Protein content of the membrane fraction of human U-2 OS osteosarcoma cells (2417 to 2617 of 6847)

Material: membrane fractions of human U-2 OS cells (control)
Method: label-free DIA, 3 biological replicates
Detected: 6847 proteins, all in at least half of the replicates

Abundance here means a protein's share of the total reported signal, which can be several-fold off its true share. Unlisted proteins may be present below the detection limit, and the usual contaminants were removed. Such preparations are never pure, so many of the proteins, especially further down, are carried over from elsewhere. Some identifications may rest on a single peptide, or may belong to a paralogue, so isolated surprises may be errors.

2417. Peroxisomal bifunctional enzyme (EHHADH) [Q08426] | 48 ppm, usual location: peroxisome
2418. Annexin A11 (ANXA11) [P50995] | 48 ppm, usual location: cytoplasm and melanosome
2419. U2 small nuclear ribonucleoprotein B'' (SNRPB2) [P08579] | 48 ppm, usual location: nucleus
2420. Epsin-2 (EPN2) [O95208] | 48 ppm, usual location: cytoplasm and cytoplasmic vesicle
2421. Sentrin-specific protease 3 (SENP3) [Q9H4L4] | 48 ppm, usual location: nucleus and nucleolus
2422. ATP-dependent 6-phosphofructokinase, liver type (PFKL) [P17858] | 48 ppm, usual location: cytoplasm
2423. Importin subunit alpha-3 (KPNA4) [O00629] | 48 ppm, usual location: cytoplasm and nucleus
2424. Exosome complex component RRP46 (EXOSC5) [Q9NQT4] | 48 ppm, usual location: nucleus and nucleolus
2425. Ubiquitin-like domain-containing CTD phosphatase 1 (UBLCP1) [Q8WVY7] | 48 ppm, usual location: nucleus
2426. U5 small nuclear ribonucleoprotein 40 kDa protein (SNRNP40) [Q96DI7] | 48 ppm, usual location: nucleus
2427. Ras GTPase-activating-like protein IQGAP3 (IQGAP3) [Q86VI3] | 48 ppm
2428. Trimeric intracellular cation channel type A (TMEM38A) [Q9H6F2] | 48 ppm, seen in 2 of 3, usual location: sarcoplasmic reticulum membrane and nucleus
2429. GTP-binding protein 8 (GTPBP8) [Q8N3Z3] | 48 ppm
2430. Crk-like protein (CRKL) [P46109] | 48 ppm
2431. 26S proteasome non-ATPase regulatory subunit 1 (PSMD1) [Q99460] | 48 ppm
2432. Exosome complex component RRP40 (EXOSC3) [Q9NQT5] | 48 ppm, usual location: cytoplasm and nucleus
2433. Beta-1,4-galactosyltransferase 1 (B4GALT1) [P15291] | 48 ppm, usual location: Golgi and cell membrane
2434. Regulator of microtubule dynamics protein 3 (RMDN3) [Q96TC7] | 47 ppm, usual location: mitochondrion and cytoplasm
2435. Protein transport protein Sec31A (SEC31A) [O94979] | 47 ppm, usual location: cytoplasm and cytoplasmic vesicle
2436. ATP-dependent RNA helicase DDX51 (DDX51) [Q8N8A6] | 47 ppm, usual location: nucleus and nucleolus
2437. Zinc finger CCCH domain-containing protein 18 (ZC3H18) [Q86VM9] | 47 ppm, usual location: nucleus
2438. Microsomal glutathione S-transferase 2 (MGST2) [Q99735] | 47 ppm, usual location: endoplasmic reticulum and microsome membrane
2439. Alpha-parvin (PARVA) [Q9NVD7] | 47 ppm, usual location: cell junction and focal adhesion
2440. Pre-B-cell leukemia transcription factor-interacting protein 1 (PBXIP1) [Q96AQ6] | 47 ppm, usual location: cytoplasm and cytoskeleton
2441. Succinate dehydrogenase assembly factor 2, mitochondrial (SDHAF2) [Q9NX18] | 47 ppm, usual location: mitochondrion
2442. Acid sphingomyelinase-like phosphodiesterase 3b (SMPDL3B) [Q92485] | 47 ppm, usual location: secreted and cell membrane
2443. DnaJ homolog subfamily C member 9 (DNAJC9) [Q8WXX5] | 47 ppm, usual location: nucleus and cytoplasm
2444. DDB1- and CUL4-associated factor 1 (DCAF1) [Q9Y4B6] | 47 ppm, usual location: cytoplasm and nucleus
2445. Mesothelin (MSLN) [Q13421] | 47 ppm, usual location: cell membrane and Golgi
2446. Integrator complex subunit 7 (INTS7) [Q9NVH2] | 47 ppm, usual location: nucleus and chromosome
2447. SWI/SNF-related matrix-associated actin-dependent regulator of chromatin subfamily A member 5 (SMARCA5) [O60264] | 47 ppm, usual location: nucleus and chromosome
2448. Nuclear cap-binding protein subunit 3 (NCBP3) [Q53F19] | 47 ppm, usual location: nucleus and cytoplasm
2449. Electron transfer flavoprotein-ubiquinone oxidoreductase, mitochondrial (ETFDH) [Q16134] | 47 ppm, usual location: mitochondrion
2450. Transmembrane protein 11, mitochondrial (TMEM11) [P17152] | 47 ppm, usual location: mitochondrion
2451. Limb region 1 protein homolog (LMBR1) [Q8WVP7] | 47 ppm, usual location: membrane
2452. Receptor-type tyrosine-protein phosphatase gamma (PTPRG) [P23470] | 47 ppm, usual location: membrane
2453. Phospholipid-transporting ATPase IF (ATP11B) [Q9Y2G3] | 47 ppm, usual location: recycling endosome membrane and early endosome
2454. Cyclin-H (CCNH) [P51946] | 47 ppm, usual location: nucleus
2455. Melanoma inhibitory activity protein 2 (MIA2) [Q96PC5] | 47 ppm, usual location: endoplasmic reticulum
2456. DNA-directed RNA polymerases I, II, and III subunit RPABC1 (POLR2E) [P19388] | 47 ppm, usual location: nucleus and nucleolus
2457. Dolichyl pyrophosphate Man9GlcNAc2 alpha-1,3-glucosyltransferase (ALG6) [Q9Y672] | 47 ppm, usual location: endoplasmic reticulum
2458. Striatin (STRN) [O43815] | 47 ppm, usual location: cytoplasm and membrane
2459. Tubulin alpha chain-like 3 (TUBAL3) [A6NHL2] | 47 ppm, usual location: cytoplasm and cytoskeleton
2460. Protein SCO1 homolog, mitochondrial (SCO1) [O75880] | 47 ppm, usual location: mitochondrion
2461. Serine/threonine-protein kinase VRK2 (VRK2) [Q86Y07] | 47 ppm, usual location: cytoplasm and endoplasmic reticulum
2462. Periodic tryptophan protein 1 homolog (PWP1) [Q13610] | 47 ppm, usual location: nucleus and nucleolus
2463. DAZ-associated protein 1 (DAZAP1) [Q96EP5] | 47 ppm, usual location: cytoplasm and nucleus
2464. Fragile X messenger ribonucleoprotein 1 (FMR1) [Q06787] | 47 ppm, usual location: cytoplasm and cytoplasmic ribonucleoprotein granule
2465. Density-regulated protein (DENR) [O43583] | 47 ppm, usual location: cytoplasm
2466. Protein KRI1 homolog (KRI1) [Q8N9T8] | 47 ppm
2467. NSFL1 cofactor p47 (NSFL1C) [Q9UNZ2] | 47 ppm, usual location: nucleus and Golgi
2468. Stomatin (STOM) [P27105] | 47 ppm, usual location: cell membrane and cytoplasm
2469. Dephospho-CoA kinase domain-containing protein (DCAKD) [Q8WVC6] | 47 ppm
2470. Eukaryotic translation initiation factor 5B (EIF5B) [O60841] | 46 ppm, usual location: cytoplasm
2471. Phosphatidylserine decarboxylase proenzyme, mitochondrial (PISD) [Q9UG56] | 46 ppm, usual location: mitochondrion and cytoplasm
2472. UV excision repair protein RAD23 homolog B (RAD23B) [P54727] | 46 ppm, usual location: nucleus and cytoplasm
2473. Mitochondrial import inner membrane translocase subunit Tim8 B (TIMM8B) [Q9Y5J9] | 46 ppm, usual location: mitochondrion
2474. Disabled homolog 2 (DAB2) [P98082] | 46 ppm, usual location: cytoplasm and cytoplasmic vesicle
2475. Coiled-coil domain-containing protein 167 (CCDC167) [Q9P0B6] | 46 ppm, usual location: membrane
2476. Methionine aminopeptidase 2 (METAP2) [P50579] | 46 ppm, usual location: cytoplasm
2477. Rac GTPase-activating protein 1 (RACGAP1) [Q9H0H5] | 46 ppm, usual location: nucleus and cytoplasm
2478. La-related protein 1 (LARP1) [Q6PKG0] | 46 ppm, usual location: cytoplasm and cytoplasmic granule
2479. Adenine phosphoribosyltransferase (APRT) [P07741] | 46 ppm, usual location: cytoplasm
2480. Ubiquitin-conjugating enzyme E2 J2 (UBE2J2) [Q8N2K1] | 46 ppm, usual location: endoplasmic reticulum
2481. RNA-binding protein Nova-2 (NOVA2) [Q9UNW9] | 46 ppm, usual location: nucleus
2482. Neurofilament light polypeptide (NEFL) [P07196] | 46 ppm, usual location: cell projection and axon
2483. Syndecan-1 (SDC1) [P18827] | 46 ppm, usual location: membrane and secreted
2484. Protein SEC13 homolog (SEC13) [P55735] | 46 ppm, usual location: cytoplasmic vesicle and copii-coated vesicle membrane
2485. Hyaluronan and proteoglycan link protein 3 (HAPLN3) [Q96S86] | 46 ppm, usual location: secreted and extracellular space
2486. Dr1-associated corepressor (DRAP1) [Q14919] | 46 ppm, usual location: nucleus
2487. Syntaxin-5 (STX5) [Q13190] | 46 ppm, usual location: endoplasmic reticulum and Golgi
2488. Protein Dr1 (DR1) [Q01658] | 46 ppm, usual location: nucleus
2489. Retinol-binding protein 1 (RBP1) [P09455] | 46 ppm, usual location: cytoplasm and lipid droplet
2490. Oxysterol-binding protein-related protein 11 (OSBPL11) [Q9BXB4] | 46 ppm, usual location: late endosome membrane and Golgi
2491. DNA-directed RNA polymerase II subunit RPB3 (POLR2C) [P19387] | 46 ppm, usual location: nucleus
2492. Calcineurin subunit B type 1 (PPP3R1) [P63098] | 46 ppm, usual location: cytoplasm and cytosol
2493. Long-chain fatty acid transport protein 1 (SLC27A1) [Q6PCB7] | 46 ppm, usual location: cell membrane and endomembrane system
2494. Coatomer subunit beta' (COPB2) [P35606] | 46 ppm, usual location: cytoplasm and cytosol
2495. Guanine nucleotide-binding protein G(o) subunit alpha (GNAO1) [P09471] | 46 ppm, usual location: cell membrane and membrane
2496. Protein tyrosine phosphatase type IVA 2 (PTP4A2) [Q12974] | 46 ppm, usual location: cell membrane and early endosome
2497. A-kinase anchor protein 8-like (AKAP8L) [Q9ULX6] | 46 ppm, usual location: nucleus and pml body
2498. Striatin-interacting protein 1 (STRIP1) [Q5VSL9] | 46 ppm, usual location: cytoplasm
2499. DDB1- and CUL4-associated factor 7 (DCAF7) [P61962] | 45 ppm, usual location: cytoplasm and nucleus
2500. Two pore channel protein 1 (TPCN1) [Q9ULQ1] | 45 ppm, usual location: lysosome and endosome membrane
2501. WD repeat domain phosphoinositide-interacting protein 3 (WDR45B) [Q5MNZ6] | 45 ppm, usual location: preautophagosomal structure and lysosome
2502. Eukaryotic translation initiation factor 2 subunit 3 (EIF2S3) [P41091] | 45 ppm, usual location: cytoplasm and cytosol
2503. Casein kinase II subunit beta (CSNK2B) [P67870] | 45 ppm, usual location: nucleus
2504. Destrin (DSTN) [P60981] | 45 ppm
2505. U8 snoRNA-decapping enzyme (NUDT16) [Q96DE0] | 45 ppm, usual location: nucleus and nucleoplasm
2506. Phosphatidylinositol transfer protein beta isoform (PITPNB) [P48739] | 45 ppm, usual location: Golgi and endoplasmic reticulum
2507. Prostacyclin synthase (PTGIS) [Q16647] | 45 ppm, usual location: endoplasmic reticulum
2508. Protein YIF1B (YIF1B) [Q5BJH7] | 45 ppm, usual location: endoplasmic reticulum and Golgi
2509. Lysocardiolipin acyltransferase 1 (LCLAT1) [Q6UWP7] | 45 ppm, usual location: endoplasmic reticulum
2510. 182 kDa tankyrase-1-binding protein (TNKS1BP1) [Q9C0C2] | 45 ppm, usual location: nucleus and cytoplasm
2511. Survival of motor neuron-related-splicing factor 30 (SMNDC1) [O75940] | 45 ppm, usual location: nucleus and cajal body
2512. Nuclear autoantigen Sp-100 (SP100) [P23497] | 45 ppm, usual location: nucleus and pml body
2513. Secretory carrier-associated membrane protein 4 (SCAMP4) [Q969E2] | 45 ppm, usual location: membrane
2514. Ras-related protein Rab-17 (RAB17) [Q9H0T7] | 45 ppm, usual location: recycling endosome membrane and melanosome
2515. Vacuolar protein sorting-associated protein 16 homolog (VPS16) [Q9H269] | 45 ppm, usual location: late endosome membrane and lysosome
2516. RAD50-interacting protein 1 (RINT1) [Q6NUQ1] | 45 ppm, usual location: cytoplasm and endoplasmic reticulum
2517. Cyclin-K (CCNK) [O75909] | 45 ppm, usual location: nucleus
2518. U3 small nucleolar RNA-associated protein NOL7 (NOL7) [Q9UMY1] | 45 ppm, usual location: nucleus and nucleolus
2519. Activin receptor type-1 (ACVR1) [Q04771] | 45 ppm, usual location: membrane
2520. Testis-expressed protein 2 (TEX2) [Q8IWB9] | 45 ppm, usual location: endoplasmic reticulum and nucleus
2521. F-box-like/WD repeat-containing protein TBL1XR1 (TBL1XR1) [Q9BZK7] | 45 ppm, usual location: nucleus
2522. Deoxyuridine 5'-triphosphate nucleotidohydrolase, mitochondrial (DUT) [P33316] | 45 ppm, usual location: nucleus and mitochondrion
2523. Proteasome subunit beta type-4 (PSMB4) [P28070] | 45 ppm, usual location: cytoplasm and nucleus
2524. Histone PARylation factor 1 (HPF1) [Q9NWY4] | 45 ppm, usual location: chromosome and nucleus
2525. WD repeat-containing protein 46 (WDR46) [O15213] | 45 ppm, usual location: nucleus and nucleolus
2526. Phosphatidate cytidylyltransferase 2 (CDS2) [O95674] | 45 ppm, usual location: endoplasmic reticulum
2527. Syntaxin-binding protein 6 (STXBP6) [Q8NFX7] | 45 ppm, usual location: cytoplasm and membrane
2528. Inositol polyphosphate 5-phosphatase K (INPP5K) [Q9BT40] | 45 ppm, usual location: endoplasmic reticulum and cytoplasm
2529. Peroxisomal membrane protein PEX14 (PEX14) [O75381] | 45 ppm, usual location: peroxisome
2530. von Willebrand factor A domain-containing protein 8 (VWA8) [A3KMH1] | 45 ppm, usual location: mitochondrion and peroxisome
2531. Target of EGR1 protein 1 (TOE1) [Q96GM8] | 45 ppm, usual location: nucleus and nucleolus
2532. Kin of IRRE-like protein 1 (KIRREL1) [Q96J84] | 45 ppm, usual location: cell membrane
2533. Torsin-2A (TOR2A) [Q5JU69] | 44 ppm, usual location: endoplasmic reticulum
2534. Tudor and KH domain-containing protein (TDRKH) [Q9Y2W6] | 44 ppm, usual location: cytoplasm and mitochondrion
2535. Thymidine kinase 2, mitochondrial (TK2) [O00142] | 44 ppm, usual location: mitochondrion
2536. Mitochondrial import inner membrane translocase subunit Tim22 (TIMM22) [Q9Y584] | 44 ppm, usual location: mitochondrion
2537. Serine/threonine-protein phosphatase 2A 56 kDa regulatory subunit epsilon isoform (PPP2R5E) [Q16537] | 44 ppm, usual location: cytoplasm
2538. Tetraspanin-14 (TSPAN14) [Q8NG11] | 44 ppm, usual location: cell membrane
2539. Zinc finger protein 185 (ZNF185) [O15231] | 44 ppm, usual location: cytoplasm and cytoskeleton
2540. 26S proteasome non-ATPase regulatory subunit 8 (PSMD8) [P48556] | 44 ppm
2541. STARD3 N-terminal-like protein (STARD3NL) [O95772] | 44 ppm, usual location: late endosome membrane
2542. Epsin-1 (EPN1) [Q9Y6I3] | 44 ppm, usual location: cytoplasm and cell membrane
2543. Inositol 1,4,5-trisphosphate-gated calcium channel ITPR3 (ITPR3) [Q14573] | 44 ppm, usual location: endoplasmic reticulum and cytoplasmic vesicle
2544. E3 ubiquitin-protein ligase RING1 (RING1) [Q06587] | 44 ppm, usual location: nucleus
2545. Chitinase domain-containing protein 1 (CHID1) [Q9BWS9] | 44 ppm, usual location: secreted and lysosome
2546. Secretory carrier-associated membrane protein 2 (SCAMP2) [O15127] | 44 ppm, usual location: Golgi and recycling endosome membrane
2547. Platelet-activating factor acetylhydrolase IB subunit alpha1 (PAFAH1B3) [Q15102] | 44 ppm, usual location: cytoplasm
2548. Protein FAM50A (FAM50A) [Q14320] | 44 ppm, usual location: nucleus
2549. DnaJ homolog subfamily B member 12 (DNAJB12) [Q9NXW2] | 44 ppm, usual location: endoplasmic reticulum and nucleus
2550. NADH dehydrogenase [ubiquinone] 1 beta subcomplex subunit 4 (NDUFB4) [O95168] | 44 ppm, usual location: mitochondrion
2551. Sec1 family domain-containing protein 2 (SCFD2) [Q8WU76] | 44 ppm
2552. Ras-related protein Rap-2a (RAP2A) [P10114] | 44 ppm, usual location: midbody and cell projection
2553. NADH-ubiquinone oxidoreductase chain 2 (MT-ND2) [P03891] | 44 ppm, usual location: mitochondrion
2554. Phosphatidylinositol 5-phosphate 4-kinase type-2 gamma (PIP4K2C) [Q8TBX8] | 44 ppm, usual location: endoplasmic reticulum and cytoplasm
2555. Parathymosin (PTMS) [P20962] | 44 ppm
2556. Sialidase-1 (NEU1) [Q99519] | 44 ppm, usual location: lysosome and cell membrane
2557. E3 ubiquitin-protein ligase RNF213 (RNF213) [Q63HN8] | 44 ppm, usual location: cytoplasm and cytosol
2558. Mineralization regulator ANKH (ANKH) [Q9HCJ1] | 44 ppm, usual location: cell membrane
2559. RRP15-like protein (RRP15) [Q9Y3B9] | 44 ppm
2560. Complex I assembly factor TIMMDC1, mitochondrial (TIMMDC1) [Q9NPL8] | 44 ppm, usual location: mitochondrion
2561. Solute carrier family 35 member F2 (SLC35F2) [Q8IXU6] | 44 ppm, usual location: membrane
2562. Supervillin (SVIL) [O95425] | 44 ppm, usual location: cell membrane and cytoplasm
2563. Dihydroxyacetone phosphate acyltransferase (GNPAT) [O15228] | 44 ppm, usual location: peroxisome
2564. MICOS complex subunit MIC10 (MICOS10) [Q5TGZ0] | 44 ppm, usual location: mitochondrion
2565. CD70 antigen (CD70) [P32970] | 44 ppm, usual location: cell membrane
2566. Band 4.1-like protein 5 (EPB41L5) [Q9HCM4] | 44 ppm, usual location: cytoplasm and cell junction
2567. DNA repair protein XRCC1 (XRCC1) [P18887] | 44 ppm, usual location: nucleus and chromosome
2568. Mitochondrial disaggregase (CLPB) [Q9H078] | 44 ppm, usual location: mitochondrion
2569. Alpha-galactosidase A (GLA) [P06280] | 44 ppm, usual location: lysosome
2570. DDB1- and CUL4-associated factor 13 (DCAF13) [Q9NV06] | 44 ppm, usual location: nucleus and nucleolus
2571. RelA-associated inhibitor (PPP1R13L) [Q8WUF5] | 44 ppm, usual location: cytoplasm and nucleus
2572. EH domain-containing protein 4 (EHD4) [Q9H223] | 43 ppm, usual location: early endosome membrane and recycling endosome membrane
2573. Dolichyl-phosphate beta-glucosyltransferase (ALG5) [Q9Y673] | 43 ppm, usual location: endoplasmic reticulum
2574. Zinc finger CCCH domain-containing protein 15 (ZC3H15) [Q8WU90] | 43 ppm, usual location: cytoplasm and nucleus
2575. Exostosin-like 3 (EXTL3) [O43909] | 43 ppm, usual location: endoplasmic reticulum and Golgi
2576. Mediator of RNA polymerase II transcription subunit 10 (MED10) [Q9BTT4] | 43 ppm, usual location: nucleus
2577. Probable U3 small nucleolar RNA-associated protein 11 (UTP11) [Q9Y3A2] | 43 ppm, usual location: nucleus and nucleolus
2578. Translation initiation factor eIF2B subunit epsilon (EIF2B5) [Q13144] | 43 ppm, usual location: cytoplasm and cytosol
2579. Solute carrier family 2, facilitated glucose transporter member 6 (SLC2A6) [Q9UGQ3] | 43 ppm, usual location: lysosome
2580. Ubiquitin-fold modifier-conjugating enzyme 1 (UFC1) [Q9Y3C8] | 43 ppm
2581. Ubiquitin carboxyl-terminal hydrolase 1 (USP1) [O94782] | 43 ppm, usual location: nucleus
2582. Zinc finger CCCH-type antiviral protein 1 (ZC3HAV1) [Q7Z2W4] | 43 ppm, usual location: cytoplasm and nucleus
2583. Coilin (COIL) [P38432] | 43 ppm, usual location: nucleus and cajal body
2584. Glycogen phosphorylase, brain form (PYGB) [P11216] | 43 ppm
2585. Kinesin-like protein KIF16B (KIF16B) [Q96L93] | 43 ppm, usual location: cytoplasm and cytoskeleton
2586. Myelin expression factor 2 (MYEF2) [Q9P2K5] | 43 ppm, usual location: nucleus
2587. Mitochondrial import inner membrane translocase subunit Tim10 (TIMM10) [P62072] | 43 ppm, usual location: mitochondrion
2588. ATP-dependent 6-phosphofructokinase, platelet type (PFKP) [Q01813] | 43 ppm, usual location: cytoplasm
2589. Endophilin-A2 (SH3GL1) [Q99961] | 43 ppm, usual location: cytoplasm and early endosome membrane
2590. Cytosolic acyl coenzyme A thioester hydrolase (ACOT7) [O00154] | 43 ppm, usual location: cytoplasm and cytosol
2591. General transcription factor IIH subunit 1 (GTF2H1) [P32780] | 43 ppm, usual location: nucleus
2592. SWI/SNF-related matrix-associated actin-dependent regulator of chromatin subfamily A containing DEAD/H box 1 (SMARCAD1) [Q9H4L7] | 43 ppm, usual location: nucleus and chromosome
2593. T-cell immunomodulatory protein (ITFG1) [Q8TB96] | 43 ppm, usual location: secreted and membrane
2594. Microsomal glutathione S-transferase 1 (MGST1) [P10620] | 43 ppm, usual location: endoplasmic reticulum and mitochondrion
2595. Legumain (LGMN) [Q99538] | 43 ppm, usual location: lysosome
2596. Cytochrome b-245 chaperone 1 (CYBC1) [Q9BQA9] | 43 ppm, usual location: endoplasmic reticulum
2597. Ras-related GTP-binding protein A (RRAGA) [Q7L523] | 43 ppm, usual location: cytoplasm and nucleus
2598. Trafficking protein particle complex subunit 3 (TRAPPC3) [O43617] | 43 ppm, usual location: Golgi and endoplasmic reticulum
2599. Sphingomyelin phosphodiesterase (SMPD1) [P17405] | 43 ppm, usual location: lysosome and lipid droplet
2600. COMM domain-containing protein 2 (COMMD2) [Q86X83] | 43 ppm, usual location: cytoplasm
2601. Protein jagged-1 (JAG1) [P78504] | 43 ppm, usual location: membrane and cell membrane
2602. Cytospin-A (SPECC1L) [Q69YQ0] | 42 ppm, usual location: cytoplasm and cytoskeleton
2603. Mitochondrial import inner membrane translocase subunit Tim17-B (TIMM17B) [O60830] | 42 ppm, usual location: mitochondrion
2604. Vesicle transport protein SEC20 (BNIP1) [Q12981] | 42 ppm, usual location: endoplasmic reticulum and mitochondrion
2605. Di-N-acetylchitobiase (CTBS) [Q01459] | 42 ppm, usual location: lysosome
2606. Alpha-crystallin B chain (CRYAB) [P02511] | 42 ppm, usual location: cytoplasm and nucleus
2607. Cullin-4A (CUL4A) [Q13619] | 42 ppm
2608. Rho-associated protein kinase 2 (ROCK2) [O75116] | 42 ppm, usual location: cytoplasm and cell membrane
2609. MICAL-like protein 1 (MICALL1) [Q8N3F8] | 42 ppm, usual location: recycling endosome membrane and late endosome membrane
2610. Phosphatidylinositol-3,5-bisphosphate 3-phosphatase MTMR14 (MTMR14) [Q8NCE2] | 42 ppm, usual location: cytoplasm
2611. Potassium channel subfamily K member 1 (KCNK1) [O00180] | 42 ppm, usual location: cell membrane and recycling endosome
2612. CCR4-NOT transcription complex subunit 9 (CNOT9) [Q92600] | 42 ppm, usual location: nucleus and cytoplasm
2613. Occludin (OCLN) [Q16625] | 42 ppm, usual location: cell membrane and cell junction
2614. Acyl-coenzyme A diphosphatase FITM2 (FITM2) [Q8N6M3] | 42 ppm, usual location: endoplasmic reticulum
2615. TATA-binding protein-associated factor 2N (TAF15) [Q92804] | 42 ppm, usual location: nucleus and cytoplasm
2616. Fatty acyl-CoA reductase 1 (FAR1) [Q8WVX9] | 42 ppm, usual location: peroxisome
2617. Thiol S-methyltransferase TMT1B (TMT1B) [Q6UX53] | 42 ppm, usual location: endoplasmic reticulum and lipid droplet